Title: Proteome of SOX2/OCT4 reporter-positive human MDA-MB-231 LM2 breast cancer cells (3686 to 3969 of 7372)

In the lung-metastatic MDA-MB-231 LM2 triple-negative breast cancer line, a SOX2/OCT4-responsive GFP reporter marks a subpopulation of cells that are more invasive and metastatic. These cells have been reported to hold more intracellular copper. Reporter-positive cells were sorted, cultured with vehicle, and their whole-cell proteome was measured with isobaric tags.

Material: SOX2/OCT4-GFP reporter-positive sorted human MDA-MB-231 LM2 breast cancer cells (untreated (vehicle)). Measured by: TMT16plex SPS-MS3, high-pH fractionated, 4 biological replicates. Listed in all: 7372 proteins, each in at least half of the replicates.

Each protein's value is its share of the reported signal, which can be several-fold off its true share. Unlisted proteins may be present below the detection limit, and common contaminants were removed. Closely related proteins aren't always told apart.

Symbol	Protein id	Share (ppm)
PPP2R2A	Q56VW8	72
SLC25A22	Q9H936	72
EIF1AX	P47813	72
RBM22	Q9NW64	72
ZDHHC20	Q5W0Z9	72
COPS7B	A0A024R471	72
OXA1L	S4R3Q9	72
ZNF326	Q5BKZ1	72
VPS52	Q4VXZ2	71
VEZT	Q9HBM0	71
NDUFV1	G3V0I5	71
PIP5K1A	A6PW57	71
TTF2	Q9UNY4	71
LLGL1	Q15334	71
FYTTD1	Q96QD9	71
DSCC1	A0A024R9J7	71
RRP15	Q9Y3B9	71
BEND7	Q8N7W2	71
PARP12	Q9H0J9	71
DUSP3	P51452	71
POLR2C	P19387	71
RTN3	B7Z3E3	71
ANAPC2	Q9UJX6	71
ME2	P23368	71
CHSY1	Q86X52	71
FAM98A	I6L9E8	71
H1-0	P07305	71
NDUFAF2	Q8N183	71
MOCS2	O96007	71
MESD	Q14696	71
DHRS11	Q6UWP2	71
COMMD9	Q9P000	71
HERC1	A0A024R5W0	71
CCDC137	H6QX63	70
PQBP1	A0A0S2Z4V5	70
DIP2A	Q14689	70
ALDH3A1	Q6PKA6	70
SAP30BP	A0A024R8R0	70
DCTD	P32321	70
ADH5	Q5U043	70
GINS4	Q9BRT9	70
SLBP	F8W8D3	70
SATB2	B3KPQ9	70
AHCYL2	Q96HN2	70
TSC22D1	Q15714	70
DHX57	Q6P158	70
SFXN3	A0A1P0AYU5	70
RBM5	A0A024R2U6	70
AGPAT5	Q6NUM7	70
NR2C2	P49116	70
AJUBA	Q96IF1	70
SRSF7	Q16629	70
ADPGK	Q9BRR6	70
CDK5RAP3	Q96JB5	70
CD47	Q08722	70
CHKA	P35790	70
BCAS3	Q9H6U6	70
CSTB	Q76LA1	70
CCNK	O75909	70
TCEAL3	Q969E4	70
NDUFV2	Q6IPW4	70
RPA3	P35244	70
SPC25	Q9HBM1	70
WBP2	A0A024R8L1	70
OSGEP	Q9NPF4	70
PRKRA	O75569	70
PHF19	A0A087X169	70
ATP6AP1	B3KR70	70
TPM1	H7BYY1	70
PAM	P19021	69
ARL8A	A0A024R977	69
TSPYL1	Q9H0U9	69
PPP1R2	P41236	69
VPS8	Q8N3P4	69
TXNDC12	O95881	69
BCL9L	Q86UU0	69
SMARCB1	Q12824	69
ACVR1	Q04771	69
PFDN1	O60925	69
BRD3	Q15059	69
MRPS18B	B0S7P4	69
ELP6	Q0PNE2	69
PHPT1	V9HWC4	69
ZMIZ1	A0A024QZN6	69
UBE2L3	A0A024R1A4	69
TANC1	Q9C0D5	69
TASOR2	Q5VWN6	69
DENR	O43583	69
ABHD10	Q9NUJ1	69
HEXA	A0A0S2Z3W3	69
ADRM1	Q16186	69
SLC7A2	A0A1W2PR06	69
KHNYN	O15037	69
PRPSAP2	O60256	69
NDUFS2	O75306	69
ACSS2	Q9NR19	69
SCAMP3	O14828	69
ETFDH	B4DEQ0	68
MAP3K4	F5H538	68
FNBP4	D3DQS4	68
MVB12A	Q96EY5	68
FBXW11	Q9UKB1	68
DHX35	Q9H5Z1	68
ISY1	Q9ULR0	68
FMNL2	Q96PY5	68
ASB6	Q9NWX5	68
DGCR8	Q8WYQ5	68
CHEK1	O14757	68
RASA2	A0A0A0MSJ9	68
SDC4	P31431	68
DCAF13	A0A087WT20	68
HDAC6	A0A024QZ26	68
NUDT1	P36639	68
DTL	Q9NZJ0	68
NUP43	B3KTT0	68
TAF2	Q6P1X5	68
MPG	P29372	68
COMT	A0A140VJG8	68
UHRF2	Q96PU4	68
DDT	P30046	68
RAB5IF	Q9BUV8	68
RBM15B	Q8NDT2	68
APOO	Q9BUR5	68
NIF3L1	A0A024R3V7	68
MRPL22	Q9NWU5	67
PRPF39	Q86UA1	67
PEPD	P12955	67
TRIM38	O00635	67
ACTR5	Q9H9F9	67
SNX19	A8K8U2	67
SRGN	A0A024QZL1	67
ROBO1	A0A087WTM1	67
MLLT1	Q03111	67
TPMT	Q9BS45	67
CHP1	A0A024R9M9	67
TMA16	H0Y9X1	67
NSMCE1	B2RDU2	67
MOCS3	O95396	67
DIPK2A	Q8NDZ4	67
GTF2H2C	Q6P1K8	67
MID1	A0A024RBV4	67
SEMA3C	Q99985	67
ARF5	A4D0Z3	67
MED27	A0A024R8B7	67
AP3M2	P53677	67
AP1S2	A0A024RBX8	67
MFN2	O95140	66
ZNF330	Q9Y3S2	66
VAMP7	B4DIH9	66
ARB2A	Q8WUF8	66
HEATR5A	Q86XA9	66
RRM2B	Q7LG56	66
GNAO1	A0A142CHG9	66
MRPL58	J3KS15	66
DPM1	H0Y368	66
TATDN1	Q6P1N9	66
NTRK1	U6FVB0	66
RPL29	A0A024R326	66
FBXO7	A8K7F7	66
LYPLA1	A0A087X1K9	66
INTS8	Q75QN2	66
TFB1M	A8K0B9	66
GALNT10	Q86SR1	66
PTPRJ	A0A087WVC6	66
NOL7	A0A024QZW2	66
PXK	W5RWE6	66
IRS2	Q9Y4H2	66
RPS20	P60866	66
TMEM87B	Q96K49	66
COA7	Q96BR5	66
F2RL1	P55085	66
MAP2K7	D6W660	66
AMIGO2	Q86SJ2	66
RREB1	A0A024QZU8	65
GET4	Q7L5D6	65
CCPG1	A0A024R5S7	65
TFCP2	A0A024R120	65
TRMT6	Q9UJA5	65
PYCR1	P32322	65
DHTKD1	Q96HY7	65
EHHADH	Q08426	65
NOM1	Q5C9Z4	65
COPS7A	Q9UBW8	65
RNF113A	O15541	65
KAT8	Q9H7Z6	65
SMAD4	K7EIU8	65
FKBP1A	P62942	65
LOC101060252	A0A087WZT3	65
PKP2	Q99959	65
LDLRAP1	Q5SW96	65
NFX1	Q12986	65
TGFBR3	Q03167	65
ARL6	Q9H0F7	65
RAD18	A0A024R2I7	65
SPRYD4	Q8WW59	65
RAB22A	Q9UL26	65
GPN1	Q9HCN4	65
CSNK1G3	Q9Y6M4	65
RAF1	L7RRS6	65
RPL27	E4W6B6	65
CPSF6	Q16630	65
CDK6	Q00534	65
RAB27A	A2RU94	65
NDUFC2	O95298	65
TRAPPC4	Q9Y296	65
HPS3	Q969F9	65
B4DYW0	B4DYW0	65
PLCB1	Q9NQ66	65
GPX8	Q8TED1	64
SDSL	A0A024RBL2	64
CBLL1	Q75N03	64
SLC25A12	B3KMV8	64
AP1G2	O75843	64
NIT1	Q86X76	64
TAF10	Q12962	64
CD320	Q9NPF0	64
ELOVL1	Q9BW60	64
RIN2	Q8WYP3	64
PARP2	Q9UGN5	64
RBM33	Q96EV2	64
SARS2	M0QWZ7	64
KCNAB2	Q13303	64
URI1	O94763	64
ERCC4	A0A1W1GST9	64
ZBTB33	Q86T24	64
CBFB	A0A024R6X2	64
MACO1	Q8N5G2	64
TRERF1	Q96PN7	64
SPG21	Q9NZD8	64
WASH2P	Q6VEQ5	64
TMCC3	Q9ULS5	64
ULK3	Q6PHR2	64
LOC100510742	A0A0G2JMZ8	64
IVNS1ABP	Q9Y6Y0	64
PTGES	A0A024R8D5	64
ACOX3	O15254	64
WDR41	A0A0S2Z5D8	64
MPP5	A8K5C5	64
COMMD10	D6RJ90	64
SSU72	Q9NP77	64
DYRK1A	A0A2R8Y6L5	64
EXOSC7	Q15024	64
STK24	Q5U0E6	64
UBN1	Q9NPG3	64
INSR	P06213	63
ABCC4	O15439	63
PEG10	A0A087WX23	63
ECM1	A0A140VJI7	63
FAHD2A	A0A024RE27	63
CASKIN2	Q8WXE0	63
C11orf98	E9PRG8	63
SAMD4A	Q9UPU9	63
S100A16	Q96FQ6	63
OCIAD1	Q9NX40	63
CDK17	A0A024RBH0	63
GOLPH3L	Q9H4A5	63
HTRA2	O43464	63
FMN1	Q68DA7	63
MTCH1	A8YXX5	63
ATP5ME	P56385	63
MICU2	Q8IYU8	63
NDUFS4	O43181	63
C16orf58	H3BR29	63
BRAT1	Q6PJG6	63
RNF130	E5RI87	63
GCDH	A0A2H4G1S8	63
MIS12	A8K1M4	63
TRIR	Q9BQ61	63
ATP5J2-PTCD1	G3V325	63
SASS6	Q6UVJ0	63
DNAJB12	Q9NXW2	63
DROSHA	A0A024RE13	63
MED7	O43513	63
CHM	P24386	62
VPS26B	Q4G0F5	62
LPIN1	Q14693	62
VKORC1L1	A0A3B3ISV4	62
RFX1	P22670	62
DTNBP1	A0A0S2Z5U8	62
PRDX2	B4DF70	62
EXOSC6	Q5RKV6	62
MMTAG2	Q9BU76	62
NKIRAS1	Q9NYS0	62
LIN9	Q6P142	62